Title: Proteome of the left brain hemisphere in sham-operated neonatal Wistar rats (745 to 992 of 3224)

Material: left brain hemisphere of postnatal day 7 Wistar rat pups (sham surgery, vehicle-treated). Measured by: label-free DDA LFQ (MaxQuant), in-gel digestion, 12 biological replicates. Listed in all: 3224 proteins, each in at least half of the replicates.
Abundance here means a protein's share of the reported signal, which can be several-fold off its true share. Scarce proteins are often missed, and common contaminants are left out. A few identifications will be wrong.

NP_074042.1 (succinate-semialdehyde dehydrogenase, mitochondrial precursor): 0.022%; Mthfd1 (C-1-tetrahydrofolate synthase, cytoplasmic): 0.022%; Sccpdh (Saccharopine dehydrogenase-like oxidoreductase): 0.022%; Slc8a2 (Sodium/calcium exchanger 2): 0.021%; Rap1b (Ras-related protein Rap-1b): 0.021%; Shtn1 (Shootin-1): 0.021%; NP_001100650.1 (importin-9): 0.021%; Fubp1 (Far upstream element-binding protein 1): 0.021%; Prkacb (cAMP-dependent protein kinase catalytic subunit beta): 0.021%; Arcn1 (Coatomer subunit delta): 0.021%; XP_038934253.1 (citrate synthase, mitochondrial isoform X1): 0.021%; C1qbp (Complement component 1 Q subcomponent-binding protein, mitochondrial): 0.021%; Acsf2 (Medium-chain acyl-CoA ligase ACSF2, mitochondrial): 0.021%; Lrrc59 (Leucine-rich repeat-containing protein 59): 0.021%; XP_006229614.1 (isocitrate dehydrogenase): 0.021%; P08932 (T-kininogen 2): 0.021%; NP_075238.2 (60S ribosomal protein L14): 0.021%; XP_038960424.1 (SEC14 domain and spectrin repeat-containing protein 1 isoform X1): 0.021%; Pspc1 (Paraspeckle component 1): 0.021%; Stmn2 (Stathmin-2): 0.021%; XP_008768710.1 (calcium/calmodulin-dependent protein kinase type II subunit gamma isoform X2): 0.021%; Rps7 (Small ribosomal subunit protein eS7): 0.021%; NP_001100896.1 (26S proteasome non-ATPase regulatory subunit 7): 0.021%; XP_006254891.1 (gamma-soluble NSF attachment protein isoform X1): 0.021%; Glrx3 (Glutaredoxin-3): 0.021%; NP_001102047.1 (serine/threonine-protein phosphatase 2A activator): 0.021%; Pitpna (Phosphatidylinositol transfer protein alpha isoform): 0.021%; Rpl15 (Large ribosomal subunit protein eL15): 0.021%; Dynll1 (Dynein light chain 1, cytoplasmic): 0.02%; XP_038967261.1 (protein RCC2): 0.02%.
Yars1 (Tyrosine--tRNA ligase, cytoplasmic): 0.02%; Add3 (Gamma-adducin): 0.02%; Acsl6 (Long-chain-fatty-acid--CoA ligase 6): 0.02%; NP_851606.3 (ras/Rap GTPase-activating protein SynGAP isoform 1): 0.02%; NP_001100085.2 (actin-related protein 2/3 complex subunit 4): 0.02%; XP_038960479.1 (TP53-binding protein 1 isoform X3): 0.02%; XP_006247987.1 (THO complex subunit 4 isoform X1): 0.02%; Cul3 (Cullin-3): 0.02%; Dstn (Destrin): 0.02%; Pacs1 (Phosphofurin acidic cluster sorting protein 1): 0.02%; Nudc (Nuclear migration protein nudC): 0.02%; Dclk2 (Serine/threonine-protein kinase DCLK2): 0.02%; NP_001103022.1 (serine/arginine-rich splicing factor 1): 0.02%; XP_017445361.1 (protein SOGA3 isoform X1): 0.02%; NP_001100125.2 (sialic acid synthase): 0.02%; NP_001101721.1 (ubiquilin-2): 0.02%; XP_006234406.1 (cytoplasmic dynein 1 intermediate chain 2 isoform X3): 0.02%; G6pdx (Glucose-6-phosphate 1-dehydrogenase): 0.02%; Inpp4a (Inositol polyphosphate-4-phosphatase type I A): 0.02%; XP_038951065.1 (DCC-interacting protein 13-alpha isoform X2): 0.02%; NP_001178814.1 (glycerol-3-phosphate dehydrogenase 1-like protein): 0.02%; Rps13 (Small ribosomal subunit protein uS15): 0.02%; XP_006246954.1 (pre-mRNA-processing-splicing factor 8 isoform X1): 0.02%; Pgap1 (GPI inositol-deacylase): 0.02%; XP_003751688.1 (heterogeneous nuclear ribonucleoprotein A0): 0.02%; NP_001019914.1 (UTP--glucose-1-phosphate uridylyltransferase): 0.02%; Cbs (Cystathionine beta-synthase): 0.02%; NP_001101794.1 (ran-specific GTPase-activating protein): 0.02%; Psma3 (Proteasome subunit alpha type-3): 0.02%; Cyp51a1 (Lanosterol 14-alpha demethylase): 0.02%.
XP_038960802.1 (catenin delta-1 isoform X6): 0.019%; NP_001100488.2 (rabankyrin-5): 0.019%; Aldh9a1 (4-trimethylaminobutyraldehyde dehydrogenase): 0.019%; Psmb1 (Proteasome subunit beta type-1): 0.019%; Isyna1 (Inositol-3-phosphate synthase 1): 0.019%; XP_006246413.1 (kinesin-like protein KIF3A isoform X5): 0.019%; Cend1 (Cell cycle exit and neuronal differentiation protein 1): 0.019%; XP_038938943.1 (ephexin-1 isoform X1): 0.019%; Aldh7a1 (Alpha-aminoadipic semialdehyde dehydrogenase): 0.019%; XP_038950027.1 (rho guanine nucleotide exchange factor 7 isoform X4): 0.019%; St13 (Hsc70-interacting protein): 0.019%; Acsl3 (Fatty acid CoA ligase Acsl3): 0.019%; XP_038934806.1 (myotubularin-related protein 5 isoform X5): 0.019%; NP_001100276.1 (glucosidase 2 subunit beta precursor): 0.019%; Sh3gl1 (Endophilin-A2): 0.019%; NP_001264231.1 (eukaryotic translation initiation factor 3 subunit F): 0.019%; Tpm1 (Tropomyosin alpha-1 chain): 0.019%; XP_006251399.1 (protein NipSnap homolog 1 isoform X1): 0.019%; NP_113706.2 (OX-2 membrane glycoprotein precursor): 0.019%; Rcn2 (Reticulocalbin-2): 0.019%; NP_001178526.1 (pre-mRNA-splicing factor ATP-dependent RNA helicase DHX15): 0.019%; H2ac18 (Histone H2A type 2-A): 0.019%; NP_001004252.1 (phenylalanine--tRNA ligase beta subunit): 0.019%; Prmt1 (Protein arginine N-methyltransferase 1): 0.019%; XP_008771354.1 (protein Shroom2 isoform X4): 0.019%; Rpl17 (Large ribosomal subunit protein uL22): 0.019%; Prdx6 (Peroxiredoxin-6): 0.019%; Afdn (Afadin): 0.019%; NP_001101947.1 (heterogeneous nuclear ribonucleoprotein U-like protein 1): 0.019%; Hprt1 (Hypoxanthine-guanine phosphoribosyltransferase): 0.019%.
NP_942025.1 (26S proteasome non-ATPase regulatory subunit 6): 0.019%; XP_038960533.1 (kinesin-like protein KIF3B isoform X1): 0.019%; NP_001008283.1 (galactokinase): 0.019%; Anxa5 (Annexin A5): 0.019%; Dlst (Dihydrolipoyllysine-residue succinyltransferase component of 2-oxoglutarate dehydrogenase complex, mitochondrial): 0.019%; Rbmx (RNA-binding motif protein, X chromosome): 0.019%; NP_001102210.1 (cytoskeleton-associated protein 4): 0.019%; XP_008762735.1 (microtubule-associated protein RP/EB family member 3 isoform X2): 0.019%; Mapk3 (Mitogen-activated protein kinase 3): 0.019%; Rpl11 (Large ribosomal subunit protein uL5): 0.019%; NP_001129138.1 (leucine-rich repeat-containing protein 47): 0.018%; Rps15 (Small ribosomal subunit protein uS19): 0.018%; Bsg (Basigin): 0.018%; Ndufa10 (NADH dehydrogenase [ubiquinone] 1 alpha subcomplex subunit 10, mitochondrial): 0.018%; NP_001035270.1 (tubulin-folding cofactor B): 0.018%; NP_001129291.1 (pyridoxal phosphate phosphatase): 0.018%; Kras (GTPase KRas): 0.018%; Ddost (Dolichyl-diphosphooligosaccharide--protein glycosyltransferase 48 kDa subunit): 0.018%; Ppib (Peptidyl-prolyl cis-trans isomerase B): 0.018%; Cdc37 (Hsp90 co-chaperone Cdc37): 0.018%; Strn (Striatin): 0.018%; Ap1m1 (AP-1 complex subunit mu-1): 0.018%; XP_006256913.1 (neuronal membrane glycoprotein M6-b isoform X5): 0.018%; Pafah1b2 (Platelet-activating factor acetylhydrolase IB subunit alpha2): 0.018%; Gnb4 (Guanine nucleotide-binding protein subunit beta-4): 0.018%; Impa1 (Inositol monophosphatase 1): 0.018%; XP_038934738.1 (elongation factor 1-delta isoform X2): 0.018%; Suclg1 (Succinate--CoA ligase [ADP/GDP-forming] subunit alpha, mitochondrial): 0.018%; NP_001002016.2 (prelamin-A/C): 0.018%; NP_001100301.1 (very-long-chain (3R)-3-hydroxyacyl-CoA dehydratase 3): 0.018%.
Rhob (Rho-related GTP-binding protein RhoB): 0.018%; Uqcrfs1 (Cytochrome b-c1 complex subunit Rieske, mitochondrial): 0.018%; Arl8b (ADP-ribosylation factor-like protein 8B): 0.018%; XP_017453430.1 (trifunctional purine biosynthetic protein adenosine-3 isoform X1): 0.018%; Rps18 (Small ribosomal subunit protein uS13): 0.018%; Arhgef2 (Rho guanine nucleotide exchange factor 2): 0.018%; XP_038949748.1 (kinectin isoform X32): 0.018%; Rps16 (Small ribosomal subunit protein uS9): 0.018%; XP_038943701.1 (116 kDa U5 small nuclear ribonucleoprotein component isoform X3): 0.018%; XP_006243544.1 (phosphoacetylglucosamine mutase isoform X2): 0.018%; Pitpnm1 (Membrane-associated phosphatidylinositol transfer protein 1): 0.018%; Rpl18 (Large ribosomal subunit protein eL18): 0.018%; NP_001164074.1 (astrotactin-1 precursor): 0.018%; Plaa (Phospholipase A-2-activating protein): 0.018%; Nasp (Nuclear autoantigenic sperm protein): 0.018%; Elavl4 (ELAV-like protein 4): 0.018%; XP_006246569.1 (TOM1-like protein 2 isoform X7): 0.017%; NP_001099183.1 (protein kinase C alpha type): 0.017%; Baiap2 (BAR/IMD domain-containing adapter protein 2): 0.017%; Impact (Protein IMPACT): 0.017%; P56571 (ES1 protein homolog, mitochondrial): 0.017%; Crmp1 (Dihydropyrimidinase-related protein 1): 0.017%; XP_038953158.1 (dystrobrevin alpha isoform X14): 0.017%; Cadm1 (Cell adhesion molecule 1): 0.017%; Ppp5c (Serine/threonine-protein phosphatase 5): 0.017%; XP_038956396.1 (histone deacetylase 6): 0.017%; Usp7 (Ubiquitin carboxyl-terminal hydrolase 7): 0.017%; XP_038947424.1 (isoleucine--tRNA ligase, mitochondrial): 0.017%; Osbpl1a (Oxysterol-binding protein-related protein 1): 0.017%; Etfa (Electron transfer flavoprotein subunit alpha, mitochondrial): 0.017%.
Sirpa (Tyrosine-protein phosphatase non-receptor type substrate 1): 0.017%; XP_006239255.2 (rap1 GTPase-activating protein 1 isoform X2): 0.017%; Gna11 (Guanine nucleotide-binding protein subunit alpha-11): 0.017%; NP_001099180.2 (CAD protein): 0.017%; Map1lc3a (Microtubule-associated protein 1 light chain 3 alpha): 0.017%; Glo1 (Lactoylglutathione lyase): 0.017%; Exoc7 (Exocyst complex component 7): 0.017%; Eif2s1 (Eukaryotic translation initiation factor 2 subunit 1): 0.017%; Gstm7 (Glutathione S-transferase Mu 7): 0.017%; Rps20 (Small ribosomal subunit protein uS10): 0.017%; Coro1b (Coronin-1B): 0.017%; Ptpn11 (Tyrosine-protein phosphatase non-receptor type 11): 0.017%; XP_038952067.1 (serine/arginine-rich splicing factor 3-like): 0.017%; Cyb5r3 (NADH-cytochrome b5 reductase 3): 0.017%; NP_001108506.1 (activator of 90 kDa heat shock protein ATPase homolog 1): 0.017%; Gsn (Gelsolin): 0.017%; NP_001009602.1 (actin-related protein 10): 0.017%; XP_233805.5 (heterogeneous nuclear ribonucleoprotein L-like isoform X1): 0.017%; XP_006232986.1 (26S proteasome non-ATPase regulatory subunit 4 isoform X1): 0.017%; NP_001155281.1 (striatin-4 isoform 2): 0.017%; A2m (Alpha-2-macroglobulin): 0.017%; Sirt2 (NAD-dependent protein deacetylase sirtuin-2): 0.017%; Exoc4 (Exocyst complex component 4): 0.017%; Rplp1 (Large ribosomal subunit protein P1): 0.017%; XP_017452259.1 (dystonin isoform X1): 0.016%; NP_113802.2 (thioredoxin reductase 1, cytoplasmic isoform 1): 0.016%; XP_006240285.1 (serine/threonine-protein phosphatase 2A 56 kDa regulatory subunit epsilon isoform isoform X1): 0.016%; Grk2 (Beta-adrenergic receptor kinase 1): 0.016%; XP_038946992.1 (3(2),5-bisphosphate nucleotidase 1 isoform X1): 0.016%; Sdhb (Succinate dehydrogenase [ubiquinone] iron-sulfur subunit, mitochondrial): 0.016%.
Septin2 (Septin-2): 0.016%; Tst (Thiosulfate sulfurtransferase): 0.016%; XP_038951697.1 (WD repeat-containing protein 37 isoform X1): 0.016%; Ndufa9 (NADH dehydrogenase [ubiquinone] 1 alpha subcomplex subunit 9, mitochondrial): 0.016%; Sae1 (SUMO-activating enzyme subunit 1): 0.016%; Cacybp (Calcyclin-binding protein): 0.016%; XP_006255682.1 (splicing factor 3B subunit 3 isoform X1): 0.016%; Rps17 (Small ribosomal subunit protein eS17): 0.016%; Ppme1 (Protein phosphatase methylesterase 1): 0.016%; Psip1 (PC4 and SFRS1-interacting protein): 0.016%; Mt-co2 (Cytochrome c oxidase subunit 2): 0.016%; Cmpk1 (UMP-CMP kinase): 0.016%; NP_001099445.1 (adenylosuccinate synthetase isozyme 2): 0.016%; XP_038947664.1 (neuroblast differentiation-associated protein AHNAK isoform X1): 0.016%; NP_001129394.1 (tubulin--tyrosine ligase-like protein 12): 0.016%; Ruvbl1 (RuvB-like 1): 0.016%; NP_001101144.1 (N-alpha-acetyltransferase 15, NatA auxiliary subunit): 0.016%; XP_006249457.1 (rasGAP-activating-like protein 1 isoform X1): 0.016%; NP_001017374.2 (eukaryotic translation initiation factor 4 gamma 2): 0.016%; NP_001009419.1 (N-acylneuraminate cytidylyltransferase): 0.016%; Ide (Insulin-degrading enzyme): 0.016%; Flot2 (Flotillin-2): 0.016%; XP_006236473.1 (cullin-1 isoform X2): 0.016%; NP_001011927.1 (V-type proton ATPase subunit d 1): 0.016%; Ampd2 (AMP deaminase 2): 0.015%; Ntrk2 (BDNF/NT-3 growth factors receptor): 0.015%; Agap2 (Arf-GAP with GTPase, ANK repeat and PH domain-containing protein 2): 0.015%; Reep5 (Receptor expression-enhancing protein 5): 0.015%; NP_001165550.1 (intercellular adhesion molecule 5): 0.015%; Vps52 (Vacuolar protein sorting-associated protein 52 homolog): 0.015%.
XP_038947154.1 (CLIP-associating protein 1 isoform X1): 0.015%; Dbi (Acyl-CoA-binding protein): 0.015%; A1m (Alpha-1-macroglobulin): 0.015%; Scamp1 (Secretory carrier-associated membrane protein 1): 0.015%; Lss (Lanosterol synthase): 0.015%; NP_001014793.1 (importin subunit alpha-3): 0.015%; NP_955418.1 (V-type proton ATPase subunit D): 0.015%; NP_387502.1 (amine oxidase [flavin-containing] A): 0.015%; Echs1 (Enoyl-CoA hydratase, mitochondrial): 0.015%; NP_001100039.2 (26S proteasome non-ATPase regulatory subunit 5): 0.015%; XP_038934242.1 (seizure 6-like protein 2 isoform X2): 0.015%; Abi1 (Abl interactor 1): 0.015%; Aarsd1 (Alanyl-tRNA editing protein Aarsd1): 0.015%; Rpl10 (Large ribosomal subunit protein uL16): 0.015%; Dync1li2 (Cytoplasmic dynein 1 light intermediate chain 2): 0.015%; Pfn2 (Profilin-2): 0.015%; Plp1 (Myelin proteolipid protein): 0.015%; NP_001102776.1 (DNA-binding protein SATB2): 0.015%; XP_038941540.1 (ras-related protein Rab-5C isoform X1): 0.015%; Atp2b3 (Plasma membrane calcium-transporting ATPase 3): 0.015%; Mpst (3-mercaptopyruvate sulfurtransferase): 0.015%; Gnas (Guanine nucleotide-binding protein G(s) subunit alpha isoforms short): 0.015%; XP_038938079.1 (serine/threonine-protein kinase SIK3 isoform X3): 0.015%; NP_001013982.1 (acyl-coenzyme A thioesterase 9, mitochondrial): 0.015%; Pdia4 (Protein disulfide-isomerase A4): 0.015%; XP_038952796.1 (catenin alpha-1 isoform X1): 0.015%; Get3 (ATPase Get3): 0.015%; Pepd (Xaa-Pro dipeptidase): 0.015%; Gmfb (Glia maturation factor beta): 0.015%; NP_036732.2 (NADP-dependent malic enzyme): 0.014%.
Fkbp8 (Peptidyl-prolyl cis-trans isomerase FKBP8): 0.014%; Atad3a (ATPase family AAA domain-containing protein 3A): 0.014%; Tfrc (Transferrin receptor protein 1): 0.014%; XP_038935233.1 (plexin-B2 isoform X1): 0.014%; Edc4 (Enhancer of mRNA-decapping protein 4): 0.014%; Aldh1b1 (Aldehyde dehydrogenase X, mitochondrial): 0.014%; Stx12 (Syntaxin-12): 0.014%; XP_006248839.1 (calmodulin-regulated spectrin-associated protein 3 isoform X2): 0.014%.